**Proteome of human dermal fibroblasts converted into adipocyte-like cells versus unconverted fibroblasts (rows 1–183 of 1101)**

Normal human dermal fibroblasts were pushed toward a fat-cell fate with an adipogenic cocktail: IBMX, which raises cAMP; dexamethasone, a glucocorticoid; insulin; and rosiglitazone, a PPARγ agonist. They were then kept in rosiglitazone until lipid droplets appeared. Whole-cell lysates of the converted cells were compared with unconverted fibroblasts.

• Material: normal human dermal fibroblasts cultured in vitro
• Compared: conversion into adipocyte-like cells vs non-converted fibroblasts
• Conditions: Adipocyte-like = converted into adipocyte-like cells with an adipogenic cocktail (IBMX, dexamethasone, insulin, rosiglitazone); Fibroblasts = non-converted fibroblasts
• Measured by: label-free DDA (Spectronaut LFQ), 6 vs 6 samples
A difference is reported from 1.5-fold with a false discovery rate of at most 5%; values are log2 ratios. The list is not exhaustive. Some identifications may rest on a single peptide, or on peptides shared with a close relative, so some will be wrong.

Of 4977 proteins tested, 613 were higher and 488 lower in “Adipocyte-like” than in “Fibroblasts”.

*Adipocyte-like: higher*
• ADH1B – All-trans-retinol dehydrogenase [NAD(+)] ADH1B: +8.4, 6/6 agree, q=9e-09
• ACOT11 – Acyl-coenzyme A thioesterase 11: +6.0, 2/2 agree, q=0.001
• PRKAR2B – cAMP-dependent protein kinase type II-beta regulatory subunit: +5.0, 6/6 agree, q=0.002
• NUP155 – Nuclear pore complex protein Nup155: +4.9, 5/6 agree, q=0.03
• PTX3 – Pentraxin-related protein PTX3: +4.9, 6/6 agree, q=2e-05
• EGLN1 – Egl nine homolog 1: +4.7, 5/5 agree, q=0.04
• PPL – Periplakin: +4.6, 6/6 agree, q=0.004
• CRAT – Carnitine O-acetyltransferase: +4.6, 6/6 agree, q=4e-09
• ATP11A – Phospholipid-transporting ATPase IH: +4.6, 5/5 agree, q=0.02
• GLMP – Glycosylated lysosomal membrane protein: +4.5, 6/6 agree, q=0.002
• FAM114A2 – Protein FAM114A2: +4.5, 6/6 agree, q=0.001
• MCCC1 – Methylcrotonoyl-CoA carboxylase subunit alpha, mitochondrial: +4.5, 6/6 agree, q=0.004
• SRPX – Sushi repeat-containing protein SRPX: +4.5, 6/6 agree, q=0.01
• HSD17B14 – L-fucose dehydrogenase: +4.5, 6/6 agree, q=0.02
• ADPRH – ADP-ribosylhydrolase ARH1: +4.4, 5/5 agree, q=0.02
• GULP1 – PTB domain-containing engulfment adapter protein 1: +4.4, 6/6 agree, q=0.005
• NPR2 – Atrial natriuretic peptide receptor 2: +4.3, 6/6 agree, q=0.01
• NRP2 – Neuropilin-2: +4.3, 6/6 agree, q=0.001
• PLIN2 – Perilipin-2: +4.3, 6/6 agree, q=0.01
• TMEM200A – Transmembrane protein 200A: +4.2, 5/5 agree, q=0.005
• BORCS6 – BLOC-1-related complex subunit 6: +4.2, 6/6 agree, q=0.03
• PRXL2A – Peroxiredoxin-like 2A: +4.2, 6/6 agree, q=2e-05
• KIF13B – Kinesin-like protein KIF13B: +4.2, 6/6 agree, q=0.02
• OSBPL2 – Oxysterol-binding protein-related protein 2: +4.2, 6/6 agree, q=0.003
• DGLUCY – D-glutamate cyclase, mitochondrial: +4.1, 6/6 agree, q=0.03
• PCCB – Propionyl-CoA carboxylase beta chain, mitochondrial: +4.1, 6/6 agree, q=0.003
• CD36 – Platelet glycoprotein 4: +4.1, 6/6 agree, q=4e-06
• DDX47 – Probable ATP-dependent RNA helicase DDX47: +4.1, 3/3 agree, q=0.04
• NELFCD – Negative elongation factor C/D: +4.1, 4/4 agree, q=0.03
• ACAD10 – Acyl-CoA dehydrogenase family member 10: +4.0, 6/6 agree, q=0.002
• NOL11 – Nucleolar protein 11: +4.0, 5/5 agree, q=0.008
• SV2A – Synaptic vesicle glycoprotein 2A: +4.0, 6/6 agree, q=0.001
• IGFBP5 – Insulin-like growth factor-binding protein 5: +4.0, 6/6 agree, q=0.0002
• PTER – N-acetyltaurine hydrolase: +4.0, 6/6 agree, q=0.0004
• NME3 – Nucleoside diphosphate kinase 3: +3.9, 6/6 agree, q=0.005
• TRIM47 – E3 ubiquitin-protein ligase TRIM47: +3.9, 6/6 agree, q=0.02
• FN3K – Fructosamine-3-kinase: +3.9, 6/6 agree, q=0.006
• SCARB1 – Scavenger receptor class B member 1: +3.8, 6/6 agree, q=0.0001
• PROS1 – Vitamin K-dependent protein S: +3.8, 6/6 agree, q=3e-05
• CYP27A1 – Sterol 26-hydroxylase, mitochondrial: +3.7, 6/6 agree, q=0.001
• MRPS28 – Small ribosomal subunit protein bS1m: +3.7, 6/6 agree, q=0.02
• COQ6 – Ubiquinone biosynthesis monooxygenase COQ6, mitochondrial: +3.7, 5/5 agree, q=0.003
• FABP3 – Fatty acid-binding protein, heart: +3.6, 6/6 agree, q=4e-07
• AEBP1 – Adipocyte enhancer-binding protein 1: +3.6, 6/6 agree, q=0.002
• GCLM – Glutamate--cysteine ligase regulatory subunit: +3.6, 5/6 agree, q=0.04
• PFKFB2 – 6-phosphofructo-2-kinase/fructose-2,6-bisphosphatase 2: +3.6, 6/6 agree, q=0.005

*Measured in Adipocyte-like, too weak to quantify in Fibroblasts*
• ACP5 – Tartrate-resistant acid phosphatase type 5: 6/6 replicates
• ADH1C – Alcohol dehydrogenase 1C: 6/6 replicates
• SFRP2 – Secreted frizzled-related protein 2: 6/6 replicates
• FABP4 – Fatty acid-binding protein, adipocyte: 6/6 replicates
• APCDD1 – Protein APCDD1: 6/6 replicates
• RBP1 – Retinol-binding protein 1: 6/6 replicates
• NARS2 – Asparaginyl-tRNA synthetase: 6/6 replicates
• PLXDC1 – Plexin domain-containing protein 1: 5/6 replicates
• CLCN6 – H(+)/Cl(-) exchange transporter 6: 6/6 replicates
• CA12 – Carbonic anhydrase 12: 6/6 replicates
• CNTN1 – Contactin-1: 6/6 replicates
• AUH – Methylglutaconyl-CoA hydratase, mitochondrial: 5/6 replicates
• PLIN4 – Perilipin-4: 6/6 replicates
• PRELP – Prolargin: 6/6 replicates
• HGFAC – Hepatocyte growth factor activator serine protease: 6/6 replicates
• SEPTIN3 – Neuronal-specific septin-3: 6/6 replicates
• SPG11 – Spatacsin: 6/6 replicates
• HSD11B1 – 11-beta-hydroxysteroid dehydrogenase 1: 6/6 replicates
• LEPR – Leptin receptor: 6/6 replicates
• PPP1R3G – Protein phosphatase 1 regulatory subunit 3G: 6/6 replicates
• SLC9A9 – Sodium/hydrogen exchanger 9: 6/6 replicates
• ALDH1A2 – Retinal dehydrogenase 2: 5/6 replicates
• CYP7B1 – Cytochrome P450 7B1: 6/6 replicates
• SPON1 – Spondin-1: 6/6 replicates
• TPCN1 – Two pore channel protein 1: 6/6 replicates
• PTPMT1 – Phosphatidylglycerophosphatase and protein-tyrosine phosphatase 1: 5/6 replicates
• RAB42 – Ras-related protein Rab-42: 6/6 replicates
• FMOD – Fibromodulin: 6/6 replicates
• COL14A1 – Collagen alpha-1(XIV) chain: 6/6 replicates
• EXTL2 – Exostosin-like 2: 6/6 replicates
• PDGFD – Platelet-derived growth factor D: 5/6 replicates
• ACKR4 – Atypical chemokine receptor 4: 6/6 replicates
• COL15A1 – Collagen alpha-1(XV) chain: 5/6 replicates
• SLC35F5 – Solute carrier family 35 member F5: 5/6 replicates
• LRRC20 – Leucine-rich repeat-containing protein 20: 5/6 replicates
• ABCB8 – Mitochondrial potassium channel ATP-binding subunit: 6/6 replicates
• RARRES2 – Retinoic acid receptor responder protein 2: 6/6 replicates
• TM7SF2 – Delta(14)-sterol reductase TM7SF2: 6/6 replicates
• PSEN2 – Presenilin-2: 5/6 replicates
• ARL4C – ADP-ribosylation factor-like protein 4C: 6/6 replicates
• GALNT16 – Polypeptide N-acetylgalactosaminyltransferase 16: 5/6 replicates
• ATG4C – Cysteine protease ATG4C: 6/6 replicates
• PLTP – Phospholipid transfer protein: 6/6 replicates
• TPPP3 – Tubulin polymerization-promoting protein family member 3: 6/6 replicates
• OXSM – 3-oxoacyl-[acyl-carrier-protein] synthase, mitochondrial: 5/6 replicates
• CARMIL1 – F-actin-uncapping protein LRRC16A: 6/6 replicates

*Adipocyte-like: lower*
• SH2D4A – SH2 domain-containing protein 4A: -6.5, 3/3 agree, q=0.0002
• TRIP12 – E3 ubiquitin-protein ligase TRIP12: -5.6, 3/3 agree, q=0.03
• CDK1 – Cyclin-dependent kinase 1: -5.4, 2/2 agree, q=7e-05
• RBM27 – RNA-binding protein 27: -5.2, 4/4 agree, q=0.0006
• SLC7A1 – High affinity cationic amino acid transporter 1: -4.9, 2/2 agree, q=0.0006
• SEMA7A – Semaphorin-7A: -4.7, 3/3 agree, q=3e-05
• LPCAT2 – Lysophosphatidylcholine acyltransferase 2: -4.6, 6/6 agree, q=0.0008
• MALT1 – Mucosa-associated lymphoid tissue lymphoma translocation protein 1: -4.5, 3/3 agree, q=0.04
• NME4 – Nucleoside diphosphate kinase, mitochondrial: -4.5, 4/4 agree, q=0.006
• ORMDL1 – ORM1-like protein 1: -4.2, 6/6 agree, q=0.0001
• ALCAM – CD166 antigen: -4.1, 6/6 agree, q=4e-05
• LARP4B – La-related protein 4B: -4.1, 6/6 agree, q=0.006
• CALB2 – Calretinin: -4.0, 3/3 agree, q=0.001
• CNN1 – Calponin-1: -4.0, 5/6 agree, q=0.04
• KCNAB2 – Voltage-gated potassium channel subunit beta-2: -3.9, 5/5 agree, q=0.02
• EDIL3 – EGF-like repeat and discoidin I-like domain-containing protein 3: -3.8, 3/3 agree, q=0.001
• CCDC9 – Coiled-coil domain-containing protein 9: -3.8, 5/5 agree, q=0.003
• DCK – Deoxycytidine kinase: -3.8, 3/3 agree, q=0.0001
• PVR – Poliovirus receptor: -3.8, 3/3 agree, q=0.03
• TGM2 – Protein-glutamine gamma-glutamyltransferase 2: -3.7, 6/6 agree, q=5e-07
• PALS1 – Protein PALS1: -3.7, 2/2 agree, q=0.01
• PTK2 – Focal adhesion kinase 1: -3.7, 6/6 agree, q=0.002
• MCM4 – DNA replication licensing factor MCM4: -3.6, 5/5 agree, q=0.0007
• SMC2 – Structural maintenance of chromosomes protein 2: -3.5, 3/3 agree, q=0.02
• DCAF7 – DDB1- and CUL4-associated factor 7: -3.5, 6/6 agree, q=0.03
• SLC9A7 – Sodium/hydrogen exchanger 7: -3.5, 6/6 agree, q=0.006
• EIF4EBP1 – Eukaryotic translation initiation factor 4E-binding protein 1: -3.5, 6/6 agree, q=0.009
• MSH2 – DNA mismatch repair protein Msh2: -3.5, 4/4 agree, q=0.05
• NUP153 – Nuclear pore complex protein Nup153: -3.4, 5/5 agree, q=0.02
• LRCH3 – DISP complex protein LRCH3: -3.4, 6/6 agree, q=0.003
• FMNL3 – Formin-like protein 3: -3.4, 2/2 agree, q=0.03
• MTREX – Exosome RNA helicase MTR4: -3.4, 5/6 agree, q=0.04
• VSIR – V-type immunoglobulin domain-containing suppressor of T-cell activation: -3.4, 6/6 agree, q=0.02
• PEAK1 – Inactive tyrosine-protein kinase PEAK1: -3.3, 4/4 agree, q=0.003
• FAM20B – Glycosaminoglycan xylosylkinase: -3.3, 6/6 agree, q=0.04
• MCM5 – DNA replication licensing factor MCM5: -3.2, 5/5 agree, q=0.003
• TOP2B – DNA topoisomerase 2-beta: -3.2, 6/6 agree, q=0.002
• NFKBIB – NF-kappa-B inhibitor beta: -3.2, 6/6 agree, q=0.02
• NEFL – Neurofilament light polypeptide: -3.1, 6/6 agree, q=0.007
• NHERF2 – Na(+)/H(+) exchange regulatory cofactor NHE-RF2: -3.1, 5/5 agree, q=0.002
• CASP8 – Caspase-8: -3.1, 3/3 agree, q=0.04
• LIG3 – DNA ligase 3: -3.1, 2/2 agree, q=0.02
• FRMD6 – FERM domain-containing protein 6: -3.1, 6/6 agree, q=0.02
• PSME4 – Proteasome activator complex subunit 4: -3.1, 6/6 agree, q=0.004
• AKAP9 – A-kinase anchoring protein 9: -3.0, 3/3 agree, q=0.0004

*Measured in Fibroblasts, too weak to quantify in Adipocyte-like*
• FBXO30 – F-box only protein 30: 6/6 replicates
• SULF1 – Extracellular sulfatase Sulf-1: 6/6 replicates
• SMTN – Smoothelin: 6/6 replicates
• ITGA6 – Integrin alpha-6: 6/6 replicates
• FILIP1L – Filamin A-interacting protein 1-like: 5/6 replicates
• NTM – Neurotrimin: 6/6 replicates
• HLA-DRA – HLA class II histocompatibility antigen, DR alpha chain: 6/6 replicates
• HLA-DRB1 – HLA class II histocompatibility antigen, DRB1 beta chain: 6/6 replicates
• ABI3BP – Target of Nesh-SH3: 6/6 replicates
• S100A9 – Protein S100-A9: 6/6 replicates
• TRIP13 – Pachytene checkpoint protein 2 homolog: 6/6 replicates
• RIN1 – Ras and Rab interactor 1: 5/6 replicates
• ITGA8 – Integrin alpha-8: 6/6 replicates
• SYNM – Synemin: 6/6 replicates
• NCAPD2 – Condensin complex subunit 1: 6/6 replicates
• ALDH3A1 – Aldehyde dehydrogenase, dimeric NADP-preferring: 6/6 replicates
• MAN2B2 – Epididymis-specific alpha-mannosidase: 5/6 replicates
• SELENOS – Selenoprotein S: 6/6 replicates
• CYTH3 – Cytohesin-3: 6/6 replicates
• NDC80 – Kinetochore protein NDC80 homolog: 6/6 replicates
• SMURF2 – E3 ubiquitin-protein ligase SMURF2: 5/6 replicates
• SLC8A1 – Sodium/calcium exchanger 1: 5/6 replicates
• NCAPG – Condensin complex subunit 3: 6/6 replicates
• GIGYF1 – GRB10-interacting GYF protein 1: 6/6 replicates
• CDK16 – Cyclin-dependent kinase 16: 5/6 replicates
• CIP2A – Protein CIP2A: 5/6 replicates
• WDR6 – tRNA (34-2'-O)-methyltransferase regulator WDR6: 5/6 replicates
• CNST – Consortin: 6/6 replicates
• NEGR1 – Neuronal growth regulator 1: 6/6 replicates
• PIGG – GPI ethanolamine phosphate transferase 2, catalytic subunit: 6/6 replicates
• RIOK3 – Serine/threonine-protein kinase RIO3: 5/6 replicates
• COL4A2 – Collagen alpha-2(IV) chain: 6/6 replicates
• PSG1 – Pregnancy-specific beta-1-glycoprotein 1: 5/6 replicates
• RIPK2 – Receptor-interacting serine/threonine-protein kinase 2: 5/6 replicates
• KIAA1217 – Sickle tail protein homolog: 5/6 replicates
• SPC24 – Kinetochore protein Spc24: 5/6 replicates
• PRKD1 – Serine/threonine-protein kinase D1: 6/6 replicates
• SMPDL3A – Cyclic GMP-AMP phosphodiesterase SMPDL3A: 6/6 replicates
• IQGAP3 – Ras GTPase-activating-like protein IQGAP3: 5/6 replicates
• MGARP – Protein MGARP: 5/6 replicates
• CNTN3 – Contactin-3: 5/6 replicates
• SLC7A5 – Large neutral amino acids transporter small subunit 1: 6/6 replicates
• CALHM2 – Calcium homeostasis modulator protein 2: 5/6 replicates
• CD74 – HLA class II histocompatibility antigen gamma chain: 6/6 replicates
• SH3BP5L – SH3 domain-binding protein 5-like: 6/6 replicates
• TNFRSF11B – Tumor necrosis factor receptor superfamily member 11B: 5/6 replicates

Lipid-handling and adipocyte proteins rise: FABP4 and perilipin-4 are found only in converted cells, and perilipin-2 and CD36 increase about 18-fold, alongside ADH1B and mitochondrial enzymes such as CRAT, PCCB and MCCC1. Cell-cycle and DNA replication proteins such as CDK1, MCM4, SMC2 and CKS2 fall, consistent with growth arrest during differentiation. Some changes may be direct effects of dexamethasone or rosiglitazone rather than of the fat-cell state, and conversion is unlikely to be complete in every cell. The six replicates per group are cultures of the same fibroblast stock grown on different days, not cells from six donors.